# Pectin acetylesterase 12 (PAE12), Arabidopsis thaliana

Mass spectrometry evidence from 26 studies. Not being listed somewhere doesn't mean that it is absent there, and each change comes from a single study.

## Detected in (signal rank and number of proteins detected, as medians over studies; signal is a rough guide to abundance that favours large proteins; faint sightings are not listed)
- leaf trichomes  no. 320 of 940 (1 study)
- leaf  no. 1600 of 3000 (5 studies, 440 to 2100)
- seed  no. 2900 of 7800 (1 study)
- rosette  no. 2100 of 4000 (2 studies, 1400 to 2900)
- seedling  no. 3000 of 5600 (6 studies, 1400 to 4200)
- whole plant  no. 3400 of 5600 (4 studies, 2400 to 4400)

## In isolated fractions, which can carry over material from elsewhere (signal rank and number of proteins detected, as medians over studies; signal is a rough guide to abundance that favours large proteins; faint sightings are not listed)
- leaf apoplast, apoplastic fluid (Arabidopsis thaliana with Albugo candida)  no. 190 of 2000 (1 study)
- leaf apoplast, apoplastic fluid  no. 190 of 1400 (2 studies, 49 to 330)
- rosette, apoplast  no. 210 of 820 (1 study)
- leaf apoplast, apoplastic fluid (Arabidopsis thaliana with Albugo laibachii)  no. 390 of 2000 (1 study)
- seed, polysomes  no. 860 of 5300 (1 study)
- seed, monosomes  no. 1800 of 6300 (1 study)

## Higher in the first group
- bpg2 mutant with heterozygous uS10c deletion vs wild type, in 3-day-old Arabidopsis thaliana seedlings: 3.5-fold (n=3)

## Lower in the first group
- pNHP1 line vs wild type, in leaves of 28-day-old Arabidopsis thaliana plants: 2-fold (n=3)
- pNHP2 line vs wild type, in leaves of 28-day-old Arabidopsis thaliana plants: 2-fold (n=3)
- Cvi-0 vs Col-0, imbibed seeds, monosomal fraction, in seeds of Arabidopsis thaliana accession Cvi-0 vs seeds of Arabidopsis thaliana accession Col-0: 2.7-fold (n=3)
- Cvi-0 vs Col-0, imbibed seeds, polysomal fraction, in seeds of Arabidopsis thaliana accession Cvi-0 vs seeds of Arabidopsis thaliana accession Col-0: 2.7-fold (n=3)
- 48 h white light vs 0 h (etiolated), in whole seedlings of Arabidopsis thaliana Col-0 grown 3 days in the dark: 1.9-fold (n=3)
- 72 h white light vs 0 h (etiolated), in whole seedlings of Arabidopsis thaliana Col-0 grown 3 days in the dark: 1.6-fold (n=3)
- 96 h white light vs 0 h (etiolated), in whole seedlings of Arabidopsis thaliana Col-0 grown 3 days in the dark: 2.2-fold (n=3)
- var1-1 mutant vs wild type, under cold stress at 12 °C, in whole Arabidopsis thaliana plants: 2.4-fold (n=3)
- nitrogen starvation vs control with nitrogen, in Arabidopsis thaliana Col-0 plants: 2.7-fold (n=4)